## sufB (UPF0051 protein) in Rhizobium favelukesii

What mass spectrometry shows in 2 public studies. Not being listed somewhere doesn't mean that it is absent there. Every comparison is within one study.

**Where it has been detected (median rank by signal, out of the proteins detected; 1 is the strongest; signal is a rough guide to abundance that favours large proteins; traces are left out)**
- cultured cells	rank 410 of 3300 (1 study)

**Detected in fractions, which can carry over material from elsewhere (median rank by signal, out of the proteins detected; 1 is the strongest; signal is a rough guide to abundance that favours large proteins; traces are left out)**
- cultured cells, cytosol	rank 420 of 1800 (1 study)
- cultured cells, membranes	rank 580 of 2800 (1 study)